**Carnosine dipeptidase 2 (CNDP2) in Canis lupus**

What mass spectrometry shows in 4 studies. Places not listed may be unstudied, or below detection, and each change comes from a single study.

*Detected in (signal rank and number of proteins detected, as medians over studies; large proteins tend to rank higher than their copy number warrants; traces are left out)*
* SI-6 cells (Canis lupus familiaris with Influenza A virus) [#280 of 1300 (1 study)]
* MDCK cells (Canis lupus familiaris with Influenza A virus) [#320 of 1300 (1 study)]
* endothelial colony-forming cells [#820 of 7200 (1 study)]

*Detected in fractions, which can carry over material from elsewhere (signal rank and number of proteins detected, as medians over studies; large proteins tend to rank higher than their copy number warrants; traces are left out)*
* duodenum, mucus [#31 of 3300 (1 study)]
* jejunum, mucus [#33 of 3500 (1 study)]
* ileum, mucus [#96 of 3100 (1 study)]
* cecum, mucus [#290 of 2700 (1 study)]
* proximal colon, mucus [#320 of 3200 (1 study)]
* distal colon, mucus [#340 of 3600 (1 study)]

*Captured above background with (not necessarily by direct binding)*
* streptavidin pull-downs of APEX2 proximity-labelled proteins from MDCK-II cells; Pals1-APEX2-EGFP with H2O2 (0 min) vs no-peroxide control: quantified only in Pals1 0 min (n=3)

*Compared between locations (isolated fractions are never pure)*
* gastrointestinal mucus from dogs; proximal colon vs jejunum: 7.6× lower (n=2)